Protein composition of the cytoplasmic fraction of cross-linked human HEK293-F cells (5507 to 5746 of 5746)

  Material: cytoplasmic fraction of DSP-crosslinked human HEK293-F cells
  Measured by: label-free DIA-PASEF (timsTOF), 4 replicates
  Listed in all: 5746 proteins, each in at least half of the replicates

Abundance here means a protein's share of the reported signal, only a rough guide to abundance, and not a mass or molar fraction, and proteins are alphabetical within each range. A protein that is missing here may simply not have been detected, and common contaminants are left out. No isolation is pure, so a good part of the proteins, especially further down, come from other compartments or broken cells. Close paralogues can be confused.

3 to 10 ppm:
gene	protein id	protein name
AASDH	Q4L235	Beta-alanine-activating enzyme
ABL1	P00519	Tyrosine-protein kinase ABL1
AKAP8L	Q9ULX6	A-kinase anchor protein 8-like
ALG13	Q9NP73	UDP-N-acetylglucosamine transferase subunit ALG13
ALKBH2	Q6NS38	DNA oxidative demethylase ALKBH2
AMD1	P17707	S-adenosylmethionine decarboxylase proenzyme
ANKRD16	Q6P6B7	Ankyrin repeat domain-containing protein 16
AP5M1	Q9H0R1	AP-5 complex subunit mu-1
ARID4B	Q4LE39	AT-rich interactive domain-containing protein 4B
ASDURF	L0R819	ASNSD1 upstream open reading frame protein
ATP13A3	Q9H7F0	Polyamine-transporting ATPase 13A3
C2orf76	Q3KRA6	UPF0538 protein C2orf76
CADM4	Q8NFZ8	Cell adhesion molecule 4
CAMKMT	Q7Z624	Calmodulin-lysine N-methyltransferase
CCDC14	Q49A88	Coiled-coil domain-containing protein 14
CCNY	Q8ND76	Cyclin-Y
CEP170B	Q9Y4F5	Centrosomal protein of 170 kDa protein B
CHST14	Q8NCH0	Carbohydrate sulfotransferase 14
CIZ1	H0Y5D5	CDKN1A interacting zinc finger protein 1
COL4A1	P02462	Collagen alpha-1(IV) chain
CTCF	P49711	Transcriptional repressor CTCF
CYLD	Q9NQC7	Ubiquitin carboxyl-terminal hydrolase CYLD
DHRS13	Q6UX07	Dehydrogenase/reductase SDR family member 13
DHX32	Q7L7V1	Putative pre-mRNA-splicing factor ATP-dependent RNA helicase DHX32
DHX35	Q9H5Z1	Probable ATP-dependent RNA helicase DHX35
DNAJC16	Q9Y2G8	DnaJ homolog subfamily C member 16
DTD2	Q96FN9	D-aminoacyl-tRNA deacylase 2
EEF1AKMT1	Q8WVE0	EEF1A lysine methyltransferase 1
EEF1AKMT2	Q5JPI9	EEF1A lysine methyltransferase 2
EEF1AKMT4	P0DPD7	EEF1A lysine methyltransferase 4
ERBIN	Q96RT1	Erbin
FOXP1	Q9H334	Forkhead box protein P1
FUT11	Q495W5	GDP-fucose protein O-fucosyltransferase 4
GAP43	P17677	Neuromodulin
GFRA1	P56159	GDNF family receptor alpha-1
GNAO1	P09471	Guanine nucleotide-binding protein G(o) subunit alpha
GREB1L	Q9C091	GREB1-like protein
HPSE	Q9Y251	Heparanase
HSP90AB4P	Q58FF6	Putative heat shock protein HSP 90-beta 4
INSR	P06213	Insulin receptor
IRF6	O14896	Interferon regulatory factor 6
KBTBD4	Q9NVX7	Kelch repeat and BTB domain-containing protein 4
KCNAB2	Q13303	Voltage-gated potassium channel subunit beta-2
LENG9	A0A087WVD1	Leukocyte receptor cluster member 9
LIMK1	P53667	LIM domain kinase 1
LIMK2	B5MC51	Protein phosphatase 1 regulatory subunit 14
MACO1	Q8N5G2	Macoilin
MAF1	Q9H063	Repressor of RNA polymerase III transcription MAF1 homolog
MAPDA	Q6DHV7	N6-Methyl-AMP deaminase
MDK	P21741	Midkine
METTL25	Q8N6Q8	Probable methyltransferase-like protein 25
MINK1	Q8N4C8	Misshapen-like kinase 1
MYL3/MYL1	P08590	Myosin light chain 3
NFATC1	O95644	Nuclear factor of activated T-cells, cytoplasmic 1
NFX1	Q12986	Transcriptional repressor NF-X1
NHSL1	H0YDF6	NHS like 1
NRCAM	Q92823	Neuronal cell adhesion molecule
NSUN3	Q9H649	tRNA (cytosine(34)-C(5))-methyltransferase, mitochondrial
NUDT14	O95848	Uridine diphosphate glucose pyrophosphatase NUDT14
PABIR1	Q96E09	PPP2R1A-PPP2R2A-interacting phosphatase regulator 1
PCTP	Q9UKL6	Phosphatidylcholine transfer protein
PDP1	Q9P0J1	[Pyruvate dehydrogenase [acetyl-transferring]]-phosphatase 1, mitochondrial
PDP2	Q9P2J9	[Pyruvate dehydrogenase [acetyl-transferring]]-phosphatase 2, mitochondrial
PGM5	Q15124	Phosphoglucomutase-like protein 5
PIAS4	Q8N2W9	E3 SUMO-protein ligase PIAS4
PIGX	Q8TBF5	GPI alpha-1,4-mannosyltransferase I, stabilizing subunit
PLCB4	Q15147	1-phosphatidylinositol 4,5-bisphosphate phosphodiesterase beta-4
PLCL2	Q9UPR0	Inactive phospholipase C-like protein 2
PLEKHG2	Q9H7P9	Pleckstrin homology domain-containing family G member 2
PLXDC2	Q6UX71	Plexin domain-containing protein 2
POLR2I	P36954	DNA-directed RNA polymerase II subunit RPB9
POLR3H	Q9Y535	DNA-directed RNA polymerase III subunit RPC8
PPP1R13B	Q96KQ4	Apoptosis-stimulating of p53 protein 1
PRKCH	P24723	Protein kinase C eta type
RCHY1	Q96PM5	RING finger and CHY zinc finger domain-containing protein 1
RCL1	Q9Y2P8	RNA 3'-terminal phosphate cyclase-like protein
RHOT2	Q8IXI1	Mitochondrial Rho GTPase 2
RIOX1	Q9H6W3	Ribosomal oxygenase 1
RPF2	Q9H7B2	Ribosome production factor 2 homolog
RRN3	Q9NYV6	RNA polymerase I-specific transcription initiation factor RRN3
SEC22A	Q96IW7	Vesicle-trafficking protein SEC22a
SLC25A10	F6RGN5	Solute carrier family 25 member 10
SLC25A20	O43772	Mitochondrial carnitine/acylcarnitine carrier protein
SLC35A4	L0R6Q1	SLC35A4 upstream open reading frame protein
SLC39A10	Q9ULF5	Zinc transporter ZIP10
SMARCD2	Q92925	SWI/SNF-related matrix-associated actin-dependent regulator of chromatin subfamily D member 2
SMG7	Q92540	Nonsense-mediated mRNA decay factor SMG7
SNIP1	Q8TAD8	Smad nuclear-interacting protein 1
SNX13	Q9Y5W8	Sorting nexin-13
SPIRE1	Q08AE8	Protein spire homolog 1
SQOR	Q9Y6N5	Sulfide:quinone oxidoreductase, mitochondrial
SRFBP1	Q8NEF9	Serum response factor-binding protein 1
SUPT3H	O75486	Transcription initiation protein SPT3 homolog
SYN2	Q92777	Synapsin-2
SYVN1	Q86TM6	E3 ubiquitin-protein ligase synoviolin
THOC7	Q6I9Y2	THO complex subunit 7
TLCD3A	Q8TBR7	TLC domain-containing protein 3A
TMEM68	Q96MH6	DGAT1/2-independent enzyme synthesizing storage lipids
TMPPE	Q6ZT21	Transmembrane protein with metallophosphoesterase domain
TPPP3	Q9BW30	Tubulin polymerization-promoting protein family member 3
TRAM1	Q15629	Translocating chain-associated membrane protein 1
YIPF4	Q9BSR8	Protein YIPF4
YY2	O15391	Transcription factor YY2
ZFC3H1	O60293	Zinc finger C3H1 domain-containing protein
ZFYVE26	Q68DK2	Zinc finger FYVE domain-containing protein 26
ZKSCAN1	P17029	Zinc finger protein with KRAB and SCAN domains 1
ZMIZ1	Q9ULJ6	Zinc finger MIZ domain-containing protein 1
ZNF277	Q9NRM2	Zinc finger protein 277

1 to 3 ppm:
gene	accession	description
ABCG2	Q9UNQ0	Broad substrate specificity ATP-binding cassette transporter ABCG2
ABHD5	Q8WTS1	1-acylglycerol-3-phosphate O-acyltransferase ABHD5
ACOT2	P49753	Acyl-coenzyme A thioesterase 2, mitochondrial
ADSS1	Q8N142	Adenylosuccinate synthetase isozyme 1
AEBP2	Q6ZN18	Zinc finger protein AEBP2
AKR1C3	P42330	Aldo-keto reductase family 1 member C3
ANAPC11	Q9NYG5	Anaphase-promoting complex subunit 11
ANKRD49	Q8WVL7	Ankyrin repeat domain-containing protein 49
AP4E1	Q9UPM8	AP-4 complex subunit epsilon-1
AP4M1	O00189	AP-4 complex subunit mu-1
APBA2	Q99767	Amyloid-beta A4 precursor protein-binding family A member 2
ARMCX5	Q6P1M9	Armadillo repeat-containing X-linked protein 5
ATP11B	Q9Y2G3	Phospholipid-transporting ATPase IF
BECN1	Q14457	Beclin-1
CACTIN	Q8WUQ7	Splicing factor Cactin
CANT1	Q8WVQ1	Soluble calcium-activated nucleotidase 1
CBLL1	Q75N03	E3 ubiquitin-protein ligase Hakai
CCDC28A	Q8IWP9	Coiled-coil domain-containing protein 28A
CCNL2	Q96S94	Cyclin-L2
CDC6	Q99741	Cell division control protein 6 homolog
CDK5RAP2	Q96SN8	CDK5 regulatory subunit-associated protein 2
CLMN	Q96JQ2	Calmin
COL4A5	P29400	Collagen alpha-5(IV) chain
COMMD5	Q9GZQ3	COMM domain-containing protein 5
CORO2A	Q92828	Coronin-2A
CRYGD	P07320	Gamma-crystallin D
DALRD3	Q5D0E6	DALR anticodon-binding domain-containing protein 3
DENND1B	Q6P3S1	DENN domain-containing protein 1B
DESI1	Q6ICB0	Desumoylating isopeptidase 1
DESI2	Q9BSY9	Deubiquitinase DESI2
DPY19L3	Q6ZPD9	Protein C-mannosyl-transferase DPY19L3
EIF2AK3	Q9NZJ5	Eukaryotic translation initiation factor 2-alpha kinase 3
ELF1	P32519	ETS-related transcription factor Elf-1
ERCC8	Q13216	DNA excision repair protein ERCC-8
EYA4	O95677	Protein phosphatase EYA4
FAM193A	A0A1B0GVL4	
FANCE	Q9HB96	Fanconi anemia group E protein
FBXO11	Q86XK2	F-box only protein 11
FBXO21	O94952	F-box only protein 21
FBXO42	Q6P3S6	F-box only protein 42
FREM2	Q5SZK8	FRAS1-related extracellular matrix protein 2
FRMD8	Q9BZ67	FERM domain-containing protein 8
GAB1	Q13480	GRB2-associated-binding protein 1
GK5	Q6ZS86	Glycerol kinase 5
GLRX	P35754	Glutaredoxin-1
GPRIN1	Q7Z2K8	G protein-regulated inducer of neurite outgrowth 1
GRB14	Q14449	Growth factor receptor-bound protein 14
HAUS7	Q99871	HAUS augmin-like complex subunit 7
HERC3	Q15034	Probable E3 ubiquitin-protein ligase HERC3
IDS	P22304	Iduronate 2-sulfatase
ILRUN	Q9H6K1	Protein ILRUN
ITPKC	Q96DU7	Inositol-trisphosphate 3-kinase C
KDM5A	P29375	Lysine-specific demethylase 5A
KLHL11	Q9NVR0	Kelch-like protein 11
LIG4	P49917	DNA ligase 4
LIN54	Q6MZP7	Protein lin-54 homolog
LLGL2	Q6P1M3	LLGL scribble cell polarity complex component 2
MAP3K1	Q13233	Mitogen-activated protein kinase kinase kinase 1
MEF2D	Q14814	Myocyte-specific enhancer factor 2D
MEX3B	Q6ZN04	RNA-binding protein MEX3B
MID2	Q9UJV3	Probable E3 ubiquitin-protein ligase MID2
MIEF2	Q96C03	Mitochondrial dynamics protein MID49
MTFP1	Q9UDX5	Mitochondrial fission process protein 1
MTMR4	Q9NYA4	Phosphatidylinositol-3,5-bisphosphate 3-phosphatase MTMR4
MVB12B	Q9H7P6	Multivesicular body subunit 12B
MVP	Q14764	Major vault protein
NKIRAS1	Q9NYS0	NF-kappa-B inhibitor-interacting Ras-like protein 1
NMNAT1	Q9HAN9	Nicotinamide/nicotinic acid mononucleotide adenylyltransferase 1
PACS2	Q86VP3	Phosphofurin acidic cluster sorting protein 2
PALS1	Q8N3R9	Protein PALS1
PCF11	O94913	Pre-mRNA cleavage complex 2 protein Pcf11
PDF	Q9HBH1	Peptide deformylase, mitochondrial
PEX10	O60683	Peroxisome biogenesis factor 10
PIGO	Q8TEQ8	GPI ethanolamine phosphate transferase 3, catalytic subunit
PIK3C2B	O00750	Phosphatidylinositol 4-phosphate 3-kinase C2 domain-containing subunit beta
PISD	Q9UG56	Phosphatidylserine decarboxylase proenzyme, mitochondrial
POLR1H	Q9P1U0	DNA-directed RNA polymerase I subunit RPA12
PPIP5K1	Q6PFW1	Inositol hexakisphosphate and diphosphoinositol-pentakisphosphate kinase 1
PPP2R3C	Q969Q6	Serine/threonine-protein phosphatase 2A regulatory subunit B'' subunit gamma
PRKAG2	E9PGP6	Protein kinase AMP-activated non-catalytic subunit gamma 2
PSMC3IP	Q9P2W1	Homologous-pairing protein 2 homolog
PTPRJ	A0A8V8TP51	Receptor-type tyrosine-protein phosphatase eta
RAD1	O60671	Cell cycle checkpoint protein RAD1
RADIL	Q96JH8	Ras-associating and dilute domain-containing protein
RAVER2	Q9HCJ3	Ribonucleoprotein PTB-binding 2
RB1CC1	Q8TDY2	RB1-inducible coiled-coil protein 1
RBM27	Q9P2N5	RNA-binding protein 27
RC3H2	Q9HBD1	Roquin-2
RECQL4	O94761	ATP-dependent DNA helicase Q4
RGP1	Q92546	RAB6A-GEF complex partner protein 2
RRAGD	Q9NQL2	Ras-related GTP-binding protein D
RXRA	P19793	Retinoic acid receptor RXR-alpha
SALL2	Q9Y467	Sal-like protein 2
SAMD1	Q6SPF0	Sterile alpha motif domain-containing protein 1
SECISBP2	Q96T21	Selenocysteine insertion sequence-binding protein 2
SELENON	Q9NZV5	Selenoprotein N
SENP6	Q9GZR1	Sentrin-specific protease 6
SERPINF1	P36955	Pigment epithelium-derived factor
SERPINI1	Q99574	Neuroserpin
SFXN2	Q96NB2	Sideroflexin-2
SH3D19	Q5HYK7	SH3 domain-containing protein 19
SIX4	Q9UIU6	Homeobox protein SIX4
SLITRK5	O94991	SLIT and NTRK-like protein 5
SMURF2	Q9HAU4	E3 ubiquitin-protein ligase SMURF2
SNX29	Q8TEQ0	Sorting nexin-29
SRGAP1	Q7Z6B7	SLIT-ROBO Rho GTPase-activating protein 1
STARD4	Q96DR4	StAR-related lipid transfer protein 4
SYDE1	Q6ZW31	Rho GTPase-activating protein SYDE1
TADA1	Q96BN2	Transcriptional adapter 1
TANGO2	Q6ICL3	Transport and Golgi organization protein 2 homolog
TDRKH	Q9Y2W6	Tudor and KH domain-containing protein
TMEM101	Q96IK0	Transmembrane protein 101
TMEM120B	A0PK00	Transmembrane protein 120B
TRIM9	Q9C026	E3 ubiquitin-protein ligase TRIM9
TSPO	P30536	Translocator protein
TTC7B	Q86TV6	Tetratricopeptide repeat protein 7B
ULBP3	Q9BZM4	UL16-binding protein 3
USF1	P22415	Upstream stimulatory factor 1
USP38	Q8NB14	Ubiquitin carboxyl-terminal hydrolase 38
WBP4	O75554	WW domain-binding protein 4
WDR89	Q96FK6	WD repeat-containing protein 89
WHR1	P49842	Winged helix repair factor 1
WIPF3	A6NGB9	WAS/WASL-interacting protein family member 3
WNK3	Q9BYP7	Serine/threonine-protein kinase WNK3
YEATS2	Q9ULM3	YEATS domain-containing protein 2
ZC2HC1A	Q96GY0	Zinc finger C2HC domain-containing protein 1A
ZFYVE21	Q9BQ24	Zinc finger FYVE domain-containing protein 21

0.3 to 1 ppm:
gene	accession	name
DAB2	P98082	Disabled homolog 2
DOCK9	A0A088AWN3	Dedicator of cytokinesis 9
MAP4K2	Q12851	Mitogen-activated protein kinase kinase kinase kinase 2
RAP1GAP2	A0A8V8TKZ8	RAP1 GTPase activating protein 2
STEAP3	Q658P3	Metalloreductase STEAP3